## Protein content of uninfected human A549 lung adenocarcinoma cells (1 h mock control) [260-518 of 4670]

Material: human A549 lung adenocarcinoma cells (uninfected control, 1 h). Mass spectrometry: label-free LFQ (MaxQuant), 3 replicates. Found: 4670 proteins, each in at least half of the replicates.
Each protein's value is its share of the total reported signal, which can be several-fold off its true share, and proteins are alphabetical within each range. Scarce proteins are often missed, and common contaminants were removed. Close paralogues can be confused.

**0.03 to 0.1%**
- ABCC1 Multidrug resistance-associated protein 1 [P33527]
- ACACA Acetyl-CoA carboxylase 1 [Q13085]
- ACADVL Very long-chain specific acyl-CoA dehydrogenase, mitochondrial [P49748]
- ACSL3 Fatty acid CoA ligase Acsl3 [O95573]
- ACTR3 Actin-related protein 3 [P61158]
- AHSA1 Activator of 90 kDa heat shock protein ATPase homolog 1 [O95433]
- AIFM1 Apoptosis-inducing factor 1, mitochondrial [O95831]
- AKR1A1 Aldo-keto reductase family 1 member A1 [P14550]
- AKR1D1 Aldo-keto reductase family 1 member D1 [P51857]
- ALDH2 Aldehyde dehydrogenase, mitochondrial [P05091]
- ALDH3A2 Aldehyde dehydrogenase family 3 member A2 [P51648]
- ALDOC Fructose-bisphosphate aldolase C [P09972]
- ALYREF THO complex subunit 4 [Q86V81]
- ANP32A Acidic leucine-rich nuclear phosphoprotein 32 family member A [P39687]
- ANXA3 Annexin A3 [P12429]
- ANXA6 Annexin A6 [P08133]
- AP2B1 AP-2 complex subunit beta [P63010]
- APEX1 DNA repair nuclease/redox regulator APEX1 [P27695]
- APMAP Adipocyte plasma membrane-associated protein [Q9HDC9]
- ARPC1B Actin-related protein 2/3 complex subunit 1B [O15143]
- ASPH Aspartyl/asparaginyl beta-hydroxylase [Q12797]
- ATP1A1 Sodium/potassium-transporting ATPase subunit alpha-1 [P05023]
- CACYBP Calcyclin-binding protein [Q9HB71]
- CALU Calumenin [O43852]
- CAPN1 Calpain-1 catalytic subunit [P07384]
- CAPN2 Calpain-2 catalytic subunit [P17655]
- CAPNS1 Calpain small subunit 1 [P04632]
- CAPZA2 F-actin-capping protein subunit alpha-2 [P47755]
- CAPZB F-actin-capping protein subunit beta [P47756]
- CAST Calpastatin [P20810]
- CAV1 Caveolin-1 [Q03135]
- CAVIN1 Caveolae-associated protein 1 [Q6NZI2]
- CD44 CD44 antigen [P16070]
- CKAP5 Cytoskeleton-associated protein 5 [Q14008]
- COPB1 Coatomer subunit beta [P53618]
- COPB2 Coatomer subunit beta' [P35606]
- COPG1 Coatomer subunit gamma-1 [Q9Y678]
- CORO1C Coronin-1C [Q9ULV4]
- COX4I1 Cytochrome c oxidase subunit 4 isoform 1, mitochondrial [P13073]
- CRYZ Quinone oxidoreductase [Q08257]
- CS Citrate synthase, mitochondrial [O75390]
- CSRP1 Cysteine and glycine-rich protein 1 [P21291]
- CTNNA1 Catenin alpha-1 [P35221]
- CTPS1 CTP synthase 1 [P17812]
- CTSD Cathepsin D [P07339]
- CTTN Src substrate cortactin [Q14247]
- CYB5B Cytochrome b5 type B [O43169]
- DARS1 Aspartate--tRNA ligase, cytoplasmic [P14868]
- DDB1 DNA damage-binding protein 1 [Q16531]
- DDOST Dolichyl-diphosphooligosaccharide--protein glycosyltransferase 48 kDa subunit [P39656]
- DDX1 ATP-dependent RNA helicase DDX1 [Q92499]
- DDX17 Probable ATP-dependent RNA helicase DDX17 [Q92841]
- DHX15 ATP-dependent RNA helicase DHX15 [O43143]
- DNAJA1 DnaJ homolog subfamily A member 1 [P31689]
- DSTN Destrin [P60981]
- ECH1 Delta(3,5)-Delta(2,4)-dienoyl-CoA isomerase, mitochondrial [Q13011]
- EEF1B2 Elongation factor 1-beta [P24534]
- EEF1D Elongation factor 1-delta [P29692]
- EFTUD2 116 kDa U5 small nuclear ribonucleoprotein component [Q15029]
- EHD1 EH domain-containing protein 1 [Q9H4M9]
- EHD2 EH domain-containing protein 2 [Q9NZN4]
- EIF2S1 Eukaryotic translation initiation factor 2 subunit 1 [P05198]
- EIF3B Eukaryotic translation initiation factor 3 subunit B [P55884]
- EIF3C/EIF3CL Eukaryotic translation initiation factor 3 subunit C [Q99613]
- EIF3L Eukaryotic translation initiation factor 3 subunit L [Q9Y262]
- EIF4A3 Eukaryotic initiation factor 4A-III [P38919]
- EIF4G1 Eukaryotic translation initiation factor 4 gamma 1 [Q04637]
- EIF4G2 Eukaryotic translation initiation factor 4 gamma 2 [P78344]
- EIF6 Eukaryotic translation initiation factor 6 [P56537]
- ETF1 Eukaryotic peptide chain release factor subunit 1 [P62495]
- ETFB Electron transfer flavoprotein subunit beta [P38117]
- FABP5 Fatty acid-binding protein 5 [Q01469]
- FARSB Phenylalanine--tRNA ligase beta subunit [Q9NSD9]
- FBL rRNA 2'-O-methyltransferase fibrillarin [P22087]
- FKBP3 Peptidyl-prolyl cis-trans isomerase FKBP3 [Q00688]
- FSCN1 Fascin [Q16658]
- FUBP1 Far upstream element-binding protein 1 [Q96AE4]
- FUS RNA-binding protein FUS [P35637]
- G3BP1 Ras GTPase-activating protein-binding protein 1 [Q13283]
- GARS1 Glycine--tRNA ligase [P41250]
- GART Trifunctional purine biosynthetic protein adenosine-3 [P22102]
- GFPT1 Glutamine--fructose-6-phosphate aminotransferase [isomerizing] 1 [Q06210]
- GLUD1 Glutamate dehydrogenase 1, mitochondrial [P00367]
- GMPS GMP synthase [glutamine-hydrolyzing] [P49915]
- GNB1 Guanine nucleotide-binding protein G(I)/G(S)/G(T) subunit beta-1 [P62873]
- GSPT1 Eukaryotic peptide chain release factor GTP-binding subunit ERF3A [P15170]
- HADHB Trifunctional enzyme subunit beta, mitochondrial [P55084]
- HDGF Hepatoma-derived growth factor [P51858]
- HDLBP Vigilin [Q00341]
- HINT1 Adenosine 5'-monophosphoramidase HINT1 [P49773]
- HNRNPA0 Heterogeneous nuclear ribonucleoprotein A0 [Q13151]
- HNRNPF Heterogeneous nuclear ribonucleoprotein F [P52597]
- HNRNPUL1 Heterogeneous nuclear ribonucleoprotein U-like protein 1 [Q9BUJ2]
- HSD17B10 3-hydroxyacyl-CoA dehydrogenase type-2 [Q99714]
- HSPA2 Heat shock-related 70 kDa protein 2 [P54652]
- HUWE1 E3 ubiquitin-protein ligase HUWE1 [Q7Z6Z7]
- HYOU1 Hypoxia up-regulated protein 1 [Q9Y4L1]
- IARS2 Isoleucine--tRNA ligase, mitochondrial [Q9NSE4]
- IGF2BP1 Insulin-like growth factor 2 mRNA-binding protein 1 [Q9NZI8]
- ILF2 Interleukin enhancer-binding factor 2 [Q12905]
- IMPDH2 Inosine-5'-monophosphate dehydrogenase 2 [P12268]
- IPO5 Importin-5 [O00410]
- IPO7 Importin-7 [O95373]
- KARS1 Lysine--tRNA ligase [Q15046]
- KHSRP Far upstream element-binding protein 2 [Q92945]
- KIF5B Kinesin-1 heavy chain [P33176]
- KPNA2 Importin subunit alpha-1 [P52292]
- KRT19 Keratin, type I cytoskeletal 19 [P08727]
- KTN1 Kinectin [Q86UP2]
- LARS1 Leucine--tRNA ligase, cytoplasmic [Q9P2J5]
- LASP1 LIM and SH3 domain protein 1 [Q14847]
- LMNB1 Lamin-B1 [P20700]
- MACROH2A1 Core histone macro-H2A.1 [O75367]
- MAN2C1 Alpha-mannosidase 2C1 [Q9NTJ4]
- MAP4 Microtubule-associated protein 4 [P27816]
- MARS1 Methionine--tRNA ligase, cytoplasmic [P56192]
- MAT2A S-adenosylmethionine synthase isoform type-2 [P31153]
- MCM2 DNA replication licensing factor MCM2 [P49736]
- MCM3 DNA replication licensing factor MCM3 [P25205]
- MCM4 DNA replication licensing factor MCM4 [P33991]
- MCM5 DNA replication licensing factor MCM5 [P33992]
- MCM6 DNA replication licensing factor MCM6 [Q14566]
- MCM7 DNA replication licensing factor MCM7 [P33993]
- MT-CO2 Cytochrome c oxidase subunit 2 [P00403]
- MYBBP1A Myb-binding protein 1A [Q9BQG0]
- MYL12A/MYL12B/MYL9 Myosin regulatory light chain 12A [P19105]
- MYL6 Myosin light polypeptide 6 [P60660]
- MYO1B Unconventional myosin-Ib [O43795]
- NACA Nascent polypeptide-associated complex subunit alpha [Q13765]
- NARS1 Asparagine--tRNA ligase, cytoplasmic [O43776]
- NDUFS1 NADH-ubiquinone oxidoreductase 75 kDa subunit, mitochondrial [P28331]
- NOP56 Nucleolar protein 56 [O00567]
- NSFL1C NSFL1 cofactor p47 [Q9UNZ2]
- NUMA1 Nuclear mitotic apparatus protein 1 [Q14980]
- OLA1 Obg-like ATPase 1 [Q9NTK5]
- PAFAH1B3 Platelet-activating factor acetylhydrolase IB subunit alpha1 [Q15102]
- PAICS Bifunctional phosphoribosylaminoimidazole carboxylase/phosphoribosylaminoimidazole succinocarboxamide synthetase [P22234]
- PARK7 Parkinson disease protein 7 [Q99497]
- PARP1 Poly [ADP-ribose] polymerase 1 [P09874]
- PCBP2 Poly(rC)-binding protein 2 [Q15366]
- PDLIM1 PDZ and LIM domain protein 1 [O00151]
- PFAS Phosphoribosylformylglycinamidine synthase [O15067]
- PNP Purine nucleoside phosphorylase [P00491]
- POR NADPH--cytochrome P450 reductase [P16435]
- PPA1 Inorganic pyrophosphatase [Q15181]
- PPP1CA Serine/threonine-protein phosphatase PP1-alpha catalytic subunit [P62136]
- PPP2R1A Serine/threonine-protein phosphatase 2A 65 kDa regulatory subunit A alpha isoform [P30153]
- PRDX3 Thioredoxin-dependent peroxide reductase, mitochondrial [P30048]
- PRDX4 Peroxiredoxin-4 [Q13162]
- PRDX5 Peroxiredoxin-5, mitochondrial [P30044]
- PRKCSH Glucosidase 2 subunit beta [P14314]
- PRPF19 Pre-mRNA-processing factor 19 [Q9UMS4]
- PRPS1 Ribose-phosphate pyrophosphokinase 1 [P60891]
- PSAT1 Phosphoserine aminotransferase [Q9Y617]
- PSMA4 Proteasome subunit alpha type-4 [P25789]
- PSMA5 Proteasome subunit alpha type-5 [P28066]
- PSMA6 Proteasome subunit alpha type-6 [P60900]
- PSMA7 Proteasome subunit alpha type-7 [O14818]
- PSMB1 Proteasome subunit beta type-1 [P20618]
- PSMC1 26S proteasome regulatory subunit 4 [P62191]
- PSMC2 26S proteasome regulatory subunit 7 [P35998]
- PSMC3 26S proteasome regulatory subunit 6A [P17980]
- PSMC4 26S proteasome regulatory subunit 6B [P43686]
- PSMC5 26S proteasome regulatory subunit 8 [P62195]
- PSMC6 26S proteasome regulatory subunit 10B [P62333]
- PSMD11 26S proteasome non-ATPase regulatory subunit 11 [O00231]
- PSMD13 26S proteasome non-ATPase regulatory subunit 13 [Q9UNM6]
- PSMD3 26S proteasome non-ATPase regulatory subunit 3 [O43242]
- PTGES3 Prostaglandin E synthase 3 [Q15185]
- PTGR1 Prostaglandin reductase 1 [Q14914]
- QARS1 Glutamine--tRNA ligase [P47897]
- RAB10 Ras-related protein Rab-10 [P61026]
- RAB11B/RAB11A Ras-related protein Rab-11B [Q15907]
- RAB2A Ras-related protein Rab-2A [P61019]
- RAB5C Ras-related protein Rab-5C [P51148]
- RAB7A Ras-related protein Rab-7a [P51149]
- RANBP2 E3 SUMO-protein ligase RanBP2 [P49792]
- RBBP7 Histone-binding protein RBBP7 [Q16576]
- RBMX/RBMXL1 RNA-binding motif protein, X chromosome [P38159]
- RHOA Transforming protein RhoA [P61586]
- RNF213 E3 ubiquitin-protein ligase RNF213 [Q63HN8]
- RNH1 Ribonuclease inhibitor [P13489]
- RNPEP Aminopeptidase B [Q9H4A4]
- RPL10 Large ribosomal subunit protein uL16 [P27635]
- RPL11 Large ribosomal subunit protein uL5 [P62913]
- RPL13A Large ribosomal subunit protein uL13 [P40429]
- RPL15 Large ribosomal subunit protein eL15 [P61313]
- RPL18A Large ribosomal subunit protein eL20 [Q02543]
- RPL21 Large ribosomal subunit protein eL21 [P46778]
- RPL22 Large ribosomal subunit protein eL22 [P35268]
- RPL24 Large ribosomal subunit protein eL24 [P83731]
- RPL26/RPL26L1 Large ribosomal subunit protein uL24 [P61254]
- RPL27A Large ribosomal subunit protein uL15 [P46776]
- RPL30 Large ribosomal subunit protein eL30 [P62888]
- RPL31 Large ribosomal subunit protein eL31 [P62899]
- RPL35 Large ribosomal subunit protein uL29 [P42766]
- RPL9 Large ribosomal subunit protein uL6 [P32969]
- RPLP2 Large ribosomal subunit protein P2 [P05387]
- RPN2 Dolichyl-diphosphooligosaccharide--protein glycosyltransferase subunit 2 [P04844]
- RPS12 Small ribosomal subunit protein eS12 [P25398]
- RPS14 Small ribosomal subunit protein uS11 [P62263]
- RPS15A Small ribosomal subunit protein uS8 [P62244]
- RPS17 Small ribosomal subunit protein eS17 [P08708]
- RPS19 Small ribosomal subunit protein eS19 [P39019]
- RPS23 Small ribosomal subunit protein uS12 [P62266]
- RPS24 Small ribosomal subunit protein eS24 [P62847]
- RPS25 Small ribosomal subunit protein eS25 [P62851]
- RPS26/RPS26P11 Small ribosomal subunit protein eS26 [P62854]
- RPS6 Small ribosomal subunit protein eS6 [P62753]
- RRBP1 Ribosome-binding protein 1 [Q9P2E9]
- RTCB RNA-splicing ligase RtcB homolog [Q9Y3I0]
- RTN4 Reticulon-4 [Q9NQC3]
- RUVBL2 RuvB-like 2 [Q9Y230]
- S100A10 Protein S100-A10 [P60903]
- SAE1 SUMO-activating enzyme subunit 1 [Q9UBE0]
- SEPTIN9 Septin-9 [Q9UHD8]
- SERBP1 SERPINE1 mRNA-binding protein 1 [Q8NC51]
- SERPINH1 Serpin H1 [P50454]
- SF3B2 Splicing factor 3B subunit 2 [Q13435]
- SF3B3 Splicing factor 3B subunit 3 [Q15393]
- SHMT2 Serine hydroxymethyltransferase, mitochondrial [P34897]
- SLC25A3 Solute carrier family 25 member 3 [Q00325]
- SLC25A6 ADP/ATP translocase 3 [P12236]
- SLC7A5 Large neutral amino acids transporter small subunit 1 [Q01650]
- SOD1 Superoxide dismutase [Cu-Zn] [P00441]
- SQSTM1 Sequestosome-1 [Q13501]
- SRSF1 Serine/arginine-rich splicing factor 1 [Q07955]
- SRSF7 Serine/arginine-rich splicing factor 7 [Q16629]
- SSB Lupus La protein [P05455]
- SSRP1 FACT complex subunit SSRP1 [Q08945]
- ST13/ST13P5 Hsc70-interacting protein [P50502]
- STAT1 Signal transducer and activator of transcription 1-alpha/beta [P42224]
- STRAP Serine-threonine kinase receptor-associated protein [Q9Y3F4]
- SUPT16H FACT complex subunit SPT16 [Q9Y5B9]
- TGM2 Protein-glutamine gamma-glutamyltransferase 2 [P21980]
- TJP1 Tight junction protein 1 [Q07157]
- TMED10 Transmembrane emp24 domain-containing protein 10 [P49755]
- TMPO Lamina-associated polypeptide 2, isoform alpha [P42166]
- TNPO1 Transportin-1 [Q92973]
- TOP2A DNA topoisomerase 2-alpha [P11388]
- TPM4 Tropomyosin alpha-4 chain [P67936]
- TPR Nucleoprotein TPR [P12270]
- TPT1 Translationally-controlled tumor protein [P13693]
- TRAP1 Heat shock protein 75 kDa, mitochondrial [Q12931]
- TRIM28 Transcription intermediary factor 1-beta [Q13263]
- TUBA1A/TUBA3D/TUBA3C/… Tubulin alpha-1A chain [Q71U36]
- TUBA1C Tubulin alpha-1C chain [Q9BQE3]
- TUBB3 Tubulin beta-3 chain [Q13509]
- TUBB6 Tubulin beta-6 chain [Q9BUF5]
- UBA2 SUMO-activating enzyme subunit 2 [Q9UBT2]
- UBR4 E3 ubiquitin-protein ligase UBR4 [Q5T4S7]
- UGP2 UTP--glucose-1-phosphate uridylyltransferase [Q16851]
- UQCRC1 Cytochrome b-c1 complex subunit 1, mitochondrial [P31930]
- UQCRC2 Cytochrome b-c1 complex subunit 2, mitochondrial [P22695]
- USP5 Ubiquitin carboxyl-terminal hydrolase 5 [P45974]
- VAT1 Synaptic vesicle membrane protein VAT-1 homolog [Q99536]
- VDAC3 Non-selective voltage-gated ion channel VDAC3 [Q9Y277]
- VPS35 Vacuolar protein sorting-associated protein 35 [Q96QK1]
- YWHAQ 14-3-3 protein theta [P27348]